Mus musculus Prr11 Proline-rich protein 11 [Q8BHE0]

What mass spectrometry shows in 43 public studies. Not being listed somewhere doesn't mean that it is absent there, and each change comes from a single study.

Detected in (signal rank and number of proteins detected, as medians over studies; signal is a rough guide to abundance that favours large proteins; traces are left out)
- T-cell blasts; rank 600 of 4100 (1 study)
- E0771 cells; rank 2700 of 6000 (1 study)
- B16-F10 cells; rank 3000 of 7400 (1 study)
- Hepa 1-6 cells; rank 3700 of 7800 (1 study)
- mIMCD-3 cells; rank 2800 of 4700 (1 study)
- NIH-3T3 cells; rank 3500 of 6200 (2 studies, 3400 to 3600)
- ML-1 cells; rank 4000 of 7100 (1 study)
- MEF cells; rank 3400 of 5100 (1 study)
- embryonic stem cells; rank 3900 of 6400 (4 studies, 1900 to 5300)
- MH22a cells; rank 4100 of 6300 (1 study)
- cytotoxic T cells; rank 4300 of 6800 (2 studies, 4100 to 4500)
- embryonic fibroblasts; rank 4200 of 6400 (3 studies, 3300 to 5000)
- hepatoma cells; rank 4900 of 8600 (1 study)
- MutuDC cells; rank 4300 of 6400 (1 study)
- T cells; rank 4700 of 7400 (1 study)
- Th2 cells; rank 4600 of 7200 (2 studies, 4500 to 4800)
- IMG microglial cells; rank 5100 of 8300 (1 study)

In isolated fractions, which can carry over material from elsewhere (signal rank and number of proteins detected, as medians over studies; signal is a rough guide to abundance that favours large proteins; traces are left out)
- T-cell blasts, exosomes; rank 770 of 3500 (1 study)

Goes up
- anti-CD40 + IL-4 (40 h) vs naive, in B cells purified from lymph nodes of adult C57BL/6 mice: quantified only in CD40 + IL-4 (n=3)
- anti-IgM + anti-CD40 (40 h) vs naive, in B cells purified from lymph nodes of adult C57BL/6 mice: quantified only in IgM + CD40 (n=3)
- anti-IgM + anti-CD40 + IL-4 (40 h) vs naive, in B cells purified from lymph nodes of adult C57BL/6 mice: quantified only in IgM + CD40 + IL-4 (n=3)
- anti-IgM + IL-4 (40 h) vs naive, in B cells purified from lymph nodes of adult C57BL/6 mice: quantified only in IgM + IL-4 (n=3)
- FOXK1 overexpression vs empty vector, both activated with CD3/CD28 for 24 h, in primary CD4+ T cells from mice transduced with a Foxk1 vector vs primary CD4+ T cells from mice transduced with an empty vector: 1.6× (n=4)
- late G1 (high phospho-Rb) vs G0/early G1 (low phospho-Rb), in activated OT-1 CD8 T cells expanded in culture from mouse lymph nodes, fixed and sorted by cell cycle phase: 3.1× (n=3)
- S phase vs late G1 phase, in activated OT-1 CD8 T cells expanded in culture from mouse lymph nodes, fixed and sorted by cell cycle phase: 1.9× (n=3)
- G2 and M phase vs late G1 phase, in activated OT-1 CD8 T cells expanded in culture from mouse lymph nodes, fixed and sorted by cell cycle phase: 3.3× (n=3)
- CD3/CD28 stimulation for 48 h vs not stimulated, Foxk1 knockout, in CD8+ T cells from wild-type mice: quantified only in KO 48 h (n=4)
- late 2-cell embryo vs late 1-cell embryo, in mouse oocytes and preimplantation embryos: quantified only in late 2-cell (n=3)
- Slc6a6 (TauT) knockout vs wild type, in Lin-negative leukemia stem cells sorted from spleens of leukemic mice: 2.2× (n=5)
- low arginine vs normal arginine medium, both with GCN2iB, in mouse MBEC4 brain microvascular endothelial cells: 1.6× (n=3)
- GCN2iB vs DMSO, in low arginine medium, in mouse MBEC4 brain microvascular endothelial cells: 1.7× (n=3)
- osmotic stress (sucrose 450 mosm/L, 24 h) vs control medium, both mock transfected, in mouse embryonic fibroblast (MEF) cells: 2.2× (n=5)
- tirapazamine-resistant subline (kept in 5 µM tirapazamine) vs parental line, in mouse MH22a hepatoma cells: 1.3× (n=3)
- G2 and M phase vs G1 phase, in mouse NIH3T3 fibroblasts, fixed and sorted by cell cycle phase: 5.6× (n=4)
- zygotene vs leptotene spermatocytes, in sorted male germ cells from mouse testis: 3.8× (n=3)
- early pachytene vs zygotene spermatocytes, in sorted male germ cells from mouse testis: 1.5× (n=3)
- hypoxia vs normoxia, wild type, in murine T cells: 2.4× (n=4)

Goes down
- Eif4a1 knockout vs wild type, in splenic B cells from Cd23-cre mice activated for 24 h on CD40L-expressing feeder cells with IL-4: quantified only in Control (n=3)
- 24 h starvation vs untreated, in cultured Kras-driven mouse cancer cells (PMXS vector control line): 1.3× (n=3)
- 200 nM halofuginone (5 h) vs untreated, in eIF2α S/S cells, in mouse embryonic fibroblasts with wild-type eIF2α (S/S): 1.4× (n=2)
- 200 nM halofuginone (5 h) vs untreated, in eIF2α A/A cells, in mouse embryonic fibroblasts with non-phosphorylatable eIF2α (S51A, A/A): 1.5× (n=2)
- Elp3 knockout vs control, both DMSO, in mouse EPP2 pancreatic cancer cells with doxycycline-induced Cas9: 1.6× (n=5)
- 50 nM rapamycin (40 h) vs DMSO in control cells, in mouse EPP2 pancreatic cancer cells with doxycycline-induced Cas9: 1.7× (n=5)
- Elp3 knockout vs control, both with 50 nM rapamycin, in mouse EPP2 pancreatic cancer cells with doxycycline-induced Cas9: 1.6× (n=5)
- 50 nM rapamycin (40 h) vs DMSO in Ctu1 knockout cells, in mouse EPP2 pancreatic cancer cells with doxycycline-induced Cas9: 1.6× (n=5)
- 50 nM rapamycin (40 h) vs DMSO in Elp3 knockout cells, in mouse EPP2 pancreatic cancer cells with doxycycline-induced Cas9: 1.8× (n=5)
- CpG vs mock, in MutuDC dendritic cell line from mouse: 2.1× (n=3)
- LPS vs untreated, in ROSA control knockout cells, in RAW264.7-Dox-Cas9 mouse macrophage cells with Cas9 induced by doxycycline: 2.1× (n=3)
- round spermatids vs late diplotene spermatocytes, in sorted male germ cells from mouse testis: 2.1× (n=3)

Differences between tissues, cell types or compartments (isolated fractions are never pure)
- lung vs liver, in Mus musculus membranes: 7.3× lower (n=3)
- TIS vs parental cell lysate, in Mus musculus T-cell blasts: quantified only in CD4 T cells (n=3)
- TIS vs parental cell lysate, in Mus musculus T-cell blasts: quantified only in CD8 T cells (n=3)

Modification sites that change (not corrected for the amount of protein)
- S315 phosphorylation (Q8BHE0): JAK2 V617F vs wild-type JAK2, both untreated, in mouse Ba/F3 pro-B cells expressing JAK2: 1.7× lower (n=4)
- S315 phosphorylation (Q8BHE0): ruxolitinib and EPO vs EPO alone, wild-type JAK2, in mouse Ba/F3 pro-B cells expressing JAK2: 1.8× higher (n=4)
- S315 phosphorylation (Q8BHE0): quizartinib (24 h) vs untreated, in mouse Ba/F3 cells expressing FLT3-ITD with the insertion in the juxtamembrane domain: 1.9× lower (n=4)
- S315 phosphorylation (Q8BHE0): 30 min of epiblast-like cell induction vs untreated, in mouse embryonic stem cells (E14TG2a) differentiated towards epiblast-like cells: 4× lower (n=4)
- S315 phosphorylation (Q8BHE0): 72 h of epiblast-like cell induction vs untreated, in mouse embryonic stem cells (E14TG2a) differentiated towards epiblast-like cells: 2.5× lower (n=4)
- S315 phosphorylation (Q8BHE0): day 3 vs day 1 after plating, Erk1 R84H, in mouse NIH3T3 cell clones stably expressing human Erk1: 9× lower (n=3)
- S315 phosphorylation (Q8BHE0): day 3 vs day 1 after plating, Erk1 R84S, in mouse NIH3T3 cell clones stably expressing human Erk1: 3.9× lower (n=3)
- S352 phosphorylation (Q8BHE0): JAK2 V617F vs wild-type JAK2, both untreated, in mouse Ba/F3 pro-B cells expressing JAK2: quantified only in V617F untreated (n=4)
- S352 phosphorylation (Q8BHE0): quizartinib (24 h) vs untreated, in mouse Ba/F3 cells expressing FLT3-ITD with the insertion in the juxtamembrane domain: 2.9× lower (n=4)